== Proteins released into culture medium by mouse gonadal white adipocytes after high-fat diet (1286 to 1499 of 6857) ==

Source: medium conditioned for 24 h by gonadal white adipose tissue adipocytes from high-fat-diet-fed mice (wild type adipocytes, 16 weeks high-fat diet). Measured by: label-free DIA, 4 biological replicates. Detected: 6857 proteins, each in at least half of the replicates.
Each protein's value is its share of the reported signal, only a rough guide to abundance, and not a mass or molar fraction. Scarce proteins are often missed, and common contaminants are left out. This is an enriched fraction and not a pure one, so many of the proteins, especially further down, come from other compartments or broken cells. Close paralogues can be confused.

Rpl9 (Large ribosomal subunit protein uL6): 88 ppm, usual location: cytoplasm; Aqp1 (Aquaporin-1): 88 ppm, usual location: cell membrane; Serpinb8 (Serpin B8): 88 ppm, usual location: cytoplasm; Erh (Enhancer of rudimentary homolog): 88 ppm, usual location: nucleus; Rab14 (Ras-related protein Rab-14): 87 ppm, usual location: recycling endosome and early endosome membrane; Pcca (Propionyl-CoA carboxylase alpha chain, mitochondrial): 87 ppm, usual location: mitochondrion; Rps16 (Small ribosomal subunit protein uS9): 87 ppm, usual location: cytoplasm and nucleus; Hnrnpm (Heterogeneous nuclear ribonucleoprotein M): 87 ppm, usual location: nucleus; Fscn1 (Fascin): 87 ppm, usual location: cytoplasm and cytosol; Asl (Argininosuccinate lyase): 87 ppm; Akr1c13 (Aldo-keto reductase family 1 member C13): 87 ppm; Nup85 (Nuclear pore complex protein Nup85): 87 ppm, usual location: nucleus and nuclear pore complex; Lin7c (Protein lin-7 homolog C): 87 ppm, usual location: cell membrane and basolateral cell membrane.
C1s1 (Complement C1s-1 subcomponent): 86 ppm, usual location: secreted and cell surface; Rock2 (Rho-associated protein kinase 2): 86 ppm, usual location: cytoplasm and cell membrane; Sgta (Small glutamine-rich tetratricopeptide repeat-containing protein alpha): 86 ppm, usual location: cytoplasm and nucleus; Ndufb10 (NADH dehydrogenase [ubiquinone] 1 beta subcomplex subunit 10): 86 ppm, usual location: mitochondrion; Fus (RNA-binding protein FUS): 86 ppm, usual location: nucleus; Cbr1 (Carbonyl reductase [NADPH] 1): 86 ppm, usual location: cytoplasm; Rps19 (Small ribosomal subunit protein eS19): 86 ppm, usual location: cytoplasm and nucleus; Sigmar1 (Sigma non-opioid intracellular receptor 1): 86 ppm, usual location: nucleus and cytoplasmic vesicle; Sts (Steryl-sulfatase): 86 ppm, usual location: microsome membrane and endoplasmic reticulum; Ces1c (Carboxylesterase 1C): 86 ppm, usual location: endoplasmic reticulum; Gnptg (N-acetylglucosamine-1-phosphotransferase subunit gamma): 86 ppm, usual location: secreted and Golgi; Fhl1 (Four and a half LIM domains protein 1): 86 ppm, usual location: cytoplasm and nucleus; Aspn (Asporin): 86 ppm, usual location: secreted and extracellular space.
Slc22a3 (Solute carrier family 22 member 3): 85 ppm, usual location: cell membrane and apical cell membrane; Scpep1 (Retinoid-inducible serine carboxypeptidase): 85 ppm, usual location: secreted; Tollip (Toll-interacting protein): 85 ppm, usual location: cytoplasm and endosome; Ifi211 (Interferon-activable protein 211): 85 ppm, usual location: nucleus; Psmc2 (26S proteasome regulatory subunit 7): 85 ppm, usual location: cytoplasm; Psmc5 (26S proteasome regulatory subunit 8): 85 ppm, usual location: cytoplasm and nucleus; Oplah (5-oxoprolinase): 85 ppm, usual location: cytoplasm and cytosol; Itsn2 (Intersectin-2): 85 ppm, usual location: cytoplasm; Creld2 (Protein disulfide isomerase Creld2): 85 ppm, usual location: endoplasmic reticulum; Pfdn5 (Prefoldin subunit 5): 85 ppm, usual location: nucleus; Arhgef5 (Rho guanine nucleotide exchange factor 5): 85 ppm, usual location: nucleus and cytoplasm; Tcerg1 (Transcription elongation regulator 1): 85 ppm, usual location: nucleus; Elob (Elongin-B): 85 ppm, usual location: nucleus.
Ssr4 (Translocon-associated protein subunit delta): 85 ppm, usual location: endoplasmic reticulum; Tmem33 (Transmembrane protein 33): 84 ppm, usual location: endoplasmic reticulum and melanosome; Adrm1 (Proteasomal ubiquitin receptor ADRM1): 84 ppm, usual location: cytoplasm and nucleus; Ppp2r2a (Serine/threonine-protein phosphatase 2A 55 kDa regulatory subunit B alpha isoform): 84 ppm; Pin4 (Peptidyl-prolyl cis-trans isomerase NIMA-interacting 4): 84 ppm, usual location: nucleus and nucleolus; Pon2 (Serum paraoxonase/arylesterase 2): 84 ppm, usual location: membrane; Rmdn3 (Regulator of microtubule dynamics protein 3): 84 ppm, usual location: mitochondrion and cytoplasm; Khsrp (Far upstream element-binding protein 2): 84 ppm, usual location: nucleus and cytoplasm; Rbp7 (Retinoid-binding protein 7): 84 ppm, usual location: cytoplasm; Rps7 (Small ribosomal subunit protein eS7): 84 ppm, usual location: cytoplasm and cytoskeleton; Plbd2 (Putative phospholipase B-like 2): 84 ppm, usual location: lysosome; Rab5a (Ras-related protein Rab-5A): 84 ppm, usual location: cell membrane and early endosome membrane; Dctn1 (Dynactin subunit 1): 83 ppm, usual location: cytoplasm and cytoskeleton.
Dcun1d1 (DCN1-like protein 1): 83 ppm, usual location: nucleus and cytoplasm; Chchd4 (Mitochondrial intermembrane space import and assembly protein 40): 83 ppm, usual location: mitochondrion; Tpp2 (Tripeptidyl-peptidase 2): 83 ppm, usual location: cytoplasm and nucleus; Esyt2 (Extended synaptotagmin-2): 83 ppm, usual location: cell membrane and endoplasmic reticulum; Ptprg (Receptor-type tyrosine-protein phosphatase gamma): 83 ppm, usual location: membrane; Mical3 ([F-actin]-monooxygenase MICAL3): 83 ppm, usual location: cytoplasm and cell cortex; Rmdn1 (Regulator of microtubule dynamics protein 1): 83 ppm, usual location: cytoplasm and cytoskeleton; Col6a6 (Collagen alpha-6(VI) chain): 82 ppm, usual location: secreted and extracellular space; Ndufb11 (NADH dehydrogenase [ubiquinone] 1 beta subcomplex subunit 11, mitochondrial): 82 ppm, usual location: mitochondrion; Rpp30 (Ribonuclease P protein subunit p30): 82 ppm, usual location: nucleus and nucleolus; Smc1a (Structural maintenance of chromosomes protein 1A): 82 ppm, usual location: nucleus and chromosome; Nipsnap2 (Protein NipSnap homolog 2): 82 ppm, usual location: mitochondrion and cytoplasm; Inpp5d (Phosphatidylinositol 3,4,5-trisphosphate 5-phosphatase 1): 82 ppm, usual location: cytoplasm and cell membrane.
Itm2b (Integral membrane protein 2B): 82 ppm, usual location: Golgi and cell membrane; Snrpd1 (Small nuclear ribonucleoprotein Sm D1): 82 ppm, usual location: cytoplasm and cytosol; Ogdhl (2-oxoglutarate dehydrogenase-like, mitochondrial): 82 ppm; Acad10 (Acyl-CoA dehydrogenase family member 10): 82 ppm; Vcam1 (Vascular cell adhesion protein 1): 82 ppm, usual location: cell membrane and secreted; Tns1 (Tensin-1): 81 ppm; Prcp (Lysosomal Pro-X carboxypeptidase): 81 ppm, usual location: lysosome; Rcn2 (Reticulocalbin-2): 81 ppm, usual location: endoplasmic reticulum; Nedd4 (E3 ubiquitin-protein ligase NEDD4): 81 ppm, usual location: cytoplasm and nucleus; Sec31a (Protein transport protein Sec31A): 81 ppm, usual location: cytoplasm and cytoplasmic vesicle; Eif2a (Eukaryotic translation initiation factor 2A): 81 ppm; Tars1 (Threonine--tRNA ligase 1, cytoplasmic): 81 ppm, usual location: cytoplasm; Eif3j1 (Eukaryotic translation initiation factor 3 subunit J-A): 81 ppm, usual location: cytoplasm.
Dynlrb1 (Dynein light chain roadblock-type 1): 81 ppm, usual location: cytoplasm and cytoskeleton; Casp6 (Caspase-6): 81 ppm, usual location: cytoplasm and nucleus; H2-Q7 (H-2 class I histocompatibility antigen, Q7 alpha chain): 81 ppm, usual location: membrane; Rpl29 (Large ribosomal subunit protein eL29): 81 ppm, usual location: cytoplasm; Apip (Methylthioribulose-1-phosphate dehydratase): 81 ppm, usual location: cytoplasm; Mapk14 (Mitogen-activated protein kinase 14): 81 ppm, usual location: cytoplasm and nucleus; Mocs3 (Adenylyltransferase and sulfurtransferase MOCS3): 81 ppm, usual location: cytoplasm and cytosol; Flot1 (Flotillin-1): 80 ppm, usual location: cell membrane and endosome; Dync1li2 (Cytoplasmic dynein 1 light intermediate chain 2): 80 ppm, usual location: cytoplasm and cytoskeleton; Man1a1 (Mannosyl-oligosaccharide 1,2-alpha-mannosidase IA): 80 ppm, usual location: Golgi; Ibtk (Inhibitor of Bruton tyrosine kinase): 80 ppm, usual location: cytoplasm and membrane; Ppm1a (Protein phosphatase 1A): 80 ppm, usual location: nucleus and cytoplasm; Sfxn1 (Sideroflexin-1): 80 ppm, usual location: mitochondrion.
Srsf3 (Serine/arginine-rich splicing factor 3): 80 ppm, usual location: nucleus and cytoplasm; Tcp1 (T-complex protein 1 subunit alpha): 80 ppm, usual location: cytoplasm and cytosol; Ccdc71 (Coiled-coil domain-containing protein 71): 80 ppm; Casp8 (Caspase-8): 80 ppm, usual location: cytoplasm and nucleus; Mccc1 (Methylcrotonoyl-CoA carboxylase subunit alpha, mitochondrial): 80 ppm, usual location: mitochondrion; Ehd3 (EH domain-containing protein 3): 80 ppm, usual location: recycling endosome membrane and cell membrane; Tnfaip8l1 (Tumor necrosis factor alpha-induced protein 8-like protein 1): 80 ppm, usual location: cytoplasm; Krt7 (Keratin, type II cytoskeletal 7): 80 ppm; Ptk2b (Protein-tyrosine kinase 2-beta): 80 ppm, usual location: cytoplasm and perinuclear region; Pdhx (Pyruvate dehydrogenase protein X component, mitochondrial): 79 ppm, usual location: mitochondrion; Tcn2 (Transcobalamin-2): 79 ppm, usual location: secreted; Uggt1 (UDP-glucose:glycoprotein glucosyltransferase 1): 79 ppm, usual location: endoplasmic reticulum; Cars1 (Cysteine--tRNA ligase, cytoplasmic): 79 ppm, usual location: cytoplasm.
Psmd11 (26S proteasome non-ATPase regulatory subunit 11): 79 ppm; Dpep1 (Dipeptidase 1): 79 ppm, usual location: apical cell membrane and cell projection; Rbm12 (RNA-binding protein 12): 79 ppm, usual location: nucleus; Eps15 (Epidermal growth factor receptor substrate 15): 79 ppm, usual location: cytoplasm and cell membrane; Dync1li1 (Cytoplasmic dynein 1 light intermediate chain 1): 79 ppm, usual location: cytoplasm and chromosome; Rpl24 (Large ribosomal subunit protein eL24): 79 ppm, usual location: cytoplasm; Sdc4 (Syndecan-4): 79 ppm, usual location: membrane and secreted; Gorasp2 (Golgi reassembly-stacking protein 2): 79 ppm, usual location: Golgi and endoplasmic reticulum; Aga (N(4)-(beta-N-acetylglucosaminyl)-L-asparaginase): 79 ppm, usual location: lysosome; Srsf7 (Serine/arginine-rich splicing factor 7): 79 ppm, usual location: nucleus and cytoplasm; Zfp947 (Predicted gene, EG210853): 79 ppm; Map2k1 (Dual specificity mitogen-activated protein kinase kinase 1): 78 ppm, usual location: cytoplasm and cytoskeleton; Rab10 (Ras-related protein Rab-10): 78 ppm, usual location: cytoplasmic vesicle membrane and Golgi.
Efemp1 (EGF-containing fibulin-like extracellular matrix protein 1): 78 ppm, usual location: secreted and extracellular space; Srm (Spermidine synthase): 78 ppm; Ahcyl2 (Putative adenosylhomocysteinase 3): 78 ppm, usual location: cytoplasm and microsome; Retreg3 (Reticulophagy regulator 3): 78 ppm, usual location: endoplasmic reticulum; Ldah (Lipid droplet-associated hydrolase): 78 ppm, usual location: lipid droplet and endoplasmic reticulum; Abcd2 (ATP-binding cassette sub-family D member 2): 78 ppm, usual location: peroxisome; Tjp1 (Tight junction protein 1): 78 ppm, usual location: cell membrane and cell junction; Rpl27 (Large ribosomal subunit protein eL27): 78 ppm, usual location: cytoplasm and cytosol; Smap1 (Stromal membrane-associated protein 1): 78 ppm, usual location: cell membrane; Rangap1 (Ran GTPase-activating protein 1): 78 ppm, usual location: cytoplasm and nucleus; Nars1 (Asparagine--tRNA ligase, cytoplasmic): 78 ppm, usual location: cytoplasm; Man2b1 (Lysosomal alpha-mannosidase): 78 ppm, usual location: lysosome; Txnrd2 (Thioredoxin reductase 2, mitochondrial): 78 ppm, usual location: mitochondrion.
Dnase1 (Deoxyribonuclease-1): 78 ppm, usual location: secreted and zymogen granule; Tsg101 (Tumor susceptibility gene 101 protein): 77 ppm, usual location: cytoplasm and early endosome membrane; Pa2g4 (Proliferation-associated protein 2G4): 77 ppm, usual location: cytoplasm and nucleus; Hcfc1 (Host cell factor 1): 77 ppm, usual location: nucleus and cytoplasm; Dynll1 (Dynein light chain 1, cytoplasmic): 77 ppm, usual location: cytoplasm and cytoskeleton; Bet1 (BET1 homolog): 77 ppm, usual location: endoplasmic reticulum and Golgi; Cr1l (Complement component receptor 1-like protein): 77 ppm, usual location: membrane; Psmd12 (26S proteasome non-ATPase regulatory subunit 12): 77 ppm; Epb41l1 (Band 4.1-like protein 1): 77 ppm, usual location: cytoplasm and cytoskeleton; Atp6v1h (V-type proton ATPase subunit H): 77 ppm, usual location: cytoplasmic vesicle and clathrin-coated vesicle membrane; Ptpn11 (Tyrosine-protein phosphatase non-receptor type 11): 77 ppm, usual location: cytoplasm; Eif3g (Eukaryotic translation initiation factor 3 subunit G): 77 ppm, usual location: cytoplasm and nucleus; Cd63 (CD63 antigen): 77 ppm, usual location: cell membrane and lysosome.
Myh14 (Myosin-14): 77 ppm; Cpe (Carboxypeptidase E): 77 ppm, usual location: cytoplasmic vesicle and secretory vesicle; Ier3ip1 (Immediate early response 3-interacting protein 1): 77 ppm, usual location: endoplasmic reticulum; Daglb (Diacylglycerol lipase-beta): 77 ppm, usual location: cell membrane; Tubb3 (Tubulin beta-3 chain): 77 ppm, usual location: cytoplasm and cytoskeleton; Dbt (Lipoamide acyltransferase component of branched-chain alpha-keto acid dehydrogenase complex, mitochondrial): 77 ppm, usual location: mitochondrion; Utp18 (U3 small nucleolar RNA-associated protein 18 homolog): 76 ppm, usual location: nucleus and nucleolus; Acaca (Acetyl-CoA carboxylase 1): 76 ppm, usual location: cytoplasm and cytosol; Sort1 (Sortilin): 76 ppm, usual location: Golgi and endosome membrane; Gart (Trifunctional purine biosynthetic protein adenosine-3): 76 ppm; Kpna2 (Importin subunit alpha-1): 76 ppm, usual location: cytoplasm and nucleus; Rp2 (Protein XRP2): 76 ppm, usual location: cell membrane and cell projection; Lypla2 (Acyl-protein thioesterase 2): 76 ppm, usual location: cytoplasm.
Lonp1 (Lon protease homolog, mitochondrial): 76 ppm, usual location: mitochondrion; Sgpl1 (Sphingosine-1-phosphate lyase 1): 76 ppm, usual location: endoplasmic reticulum; Ndufs5 (NADH dehydrogenase [ubiquinone] iron-sulfur protein 5): 76 ppm, usual location: mitochondrion; Lsm3 (U6 snRNA-associated Sm-like protein LSm3): 76 ppm, usual location: nucleus; Tmx2 (Thioredoxin-related transmembrane protein 2): 76 ppm, usual location: endoplasmic reticulum and mitochondrion; Myl10 (Myosin, light chain 10, regulatory): 76 ppm; Hdhd5 (Haloacid dehalogenase-like hydrolase domain-containing 5): 76 ppm; Eea1 (Early endosome antigen 1): 75 ppm, usual location: cytoplasm and early endosome membrane; Xpo1 (Exportin-1): 75 ppm, usual location: cytoplasm and nucleus; Aox1 (Aldehyde oxidase 1): 75 ppm, usual location: cytoplasm; Ube2h (Ubiquitin-conjugating enzyme E2 H): 75 ppm; Psmd3 (26S proteasome non-ATPase regulatory subunit 3): 75 ppm; Slc25a11 (Mitochondrial 2-oxoglutarate/malate carrier protein): 75 ppm, usual location: mitochondrion.
Pacsin2 (Protein kinase C and casein kinase substrate in neurons protein 2): 75 ppm, usual location: cytoplasm and cytoskeleton; Dera (Deoxyribose-phosphate aldolase): 75 ppm, usual location: cytoplasm and cytoplasmic granule; Hip1 (Huntingtin-interacting protein 1): 75 ppm, usual location: cytoplasm and nucleus; Ilf3 (Interleukin enhancer-binding factor 3): 75 ppm, usual location: nucleus and nucleolus; Nrdc (Nardilysin): 75 ppm, usual location: mitochondrion and cell projection; Eif4g2 (Eukaryotic translation initiation factor 4 gamma 2): 75 ppm; Gfus (GDP-L-fucose synthase): 75 ppm; Nceh1 (Neutral cholesterol ester hydrolase 1): 75 ppm, usual location: cell membrane and microsome; Sars1 (Serine--tRNA ligase, cytoplasmic): 75 ppm, usual location: cytoplasm and nucleus; Dnase2 (Deoxyribonuclease-2-alpha): 75 ppm, usual location: lysosome; Ctnnb1 (Catenin beta-1): 75 ppm, usual location: cytoplasm and nucleus; Hacd3 (Very-long-chain (3R)-3-hydroxyacyl-CoA dehydratase 3): 75 ppm, usual location: endoplasmic reticulum; Macf1 (Microtubule-actin cross-linking factor 1, isoforms 1/2/3/4): 75 ppm, usual location: cytoplasm and cytoskeleton.
Rpl31 (Large ribosomal subunit protein eL31): 74 ppm, usual location: cytoplasm; Top2b (DNA topoisomerase 2-beta): 74 ppm, usual location: nucleus and nucleolus; Cab39 (Calcium-binding protein 39): 74 ppm, usual location: cytoplasm; Nup107 (Nuclear pore complex protein Nup107): 74 ppm, usual location: nucleus and nuclear pore complex; Crocc (Rootletin): 74 ppm, usual location: cytoplasm and cytoskeleton; Gpat3 (Glycerol-3-phosphate acyltransferase 3): 74 ppm, usual location: endoplasmic reticulum; Mat2a (S-adenosylmethionine synthase isoform type-2): 74 ppm; Lzic (Protein LZIC): 74 ppm; Uchl1 (Ubiquitin carboxyl-terminal hydrolase isozyme L1): 74 ppm, usual location: cytoplasm and endoplasmic reticulum; Rimoc1 (RAB7A-interacting MON1-CCZ1 complex subunit 1): 74 ppm, usual location: cytoplasm and cytosol; Emc3 (ER membrane protein complex subunit 3): 74 ppm, usual location: endoplasmic reticulum; Eif5b (Eukaryotic translation initiation factor 5B): 74 ppm, usual location: cytoplasm; Tapbp (Tapasin): 73 ppm, usual location: endoplasmic reticulum.
Abcb9 (ABC-type oligopeptide transporter ABCB9): 73 ppm, usual location: lysosome; Rnase4 (Ribonuclease 4): 73 ppm, usual location: secreted; Actr1a (Alpha-centractin): 73 ppm, usual location: cytoplasm and cytoskeleton; Paip1 (Polyadenylate-binding protein-interacting protein 1): 73 ppm, usual location: cytoplasm; Oas1a (2'-5'-oligoadenylate synthase 1A): 73 ppm, usual location: cytoplasm and mitochondrion; Rpl36a (Large ribosomal subunit protein eL42): 73 ppm, usual location: cytoplasm; Cse1l (Exportin-2): 73 ppm, usual location: cytoplasm and nucleus; Myl1 (Myosin light chain 1/3, skeletal muscle isoform): 73 ppm; Ddah1 (N(G),N(G)-dimethylarginine dimethylaminohydrolase 1): 73 ppm; Nipsnap3b (Protein NipSnap homolog 3B): 73 ppm, usual location: cytoplasm and cytosol; Mgst3 (Glutathione S-transferase 3, mitochondrial): 73 ppm, usual location: mitochondrion; Osbp (Oxysterol-binding protein 1): 73 ppm, usual location: cytoplasm and cytosol; Vbp1 (Prefoldin subunit 3): 73 ppm, usual location: cytoplasm and nucleus.
Col5a2 (Collagen alpha-2(V) chain): 73 ppm, usual location: secreted and extracellular space; Rpl21 (Large ribosomal subunit protein eL21): 73 ppm, usual location: cytoplasm and cytosol; Acot7 (Cytosolic acyl coenzyme A thioester hydrolase): 73 ppm, usual location: cytoplasm and cytosol; Stx6 (Syntaxin-6): 73 ppm, usual location: Golgi and recycling endosome membrane; Bin1 (Myc box-dependent-interacting protein 1): 72 ppm, usual location: nucleus and cytoplasm; C2cd2 (C2 domain-containing protein 2): 72 ppm, usual location: membrane.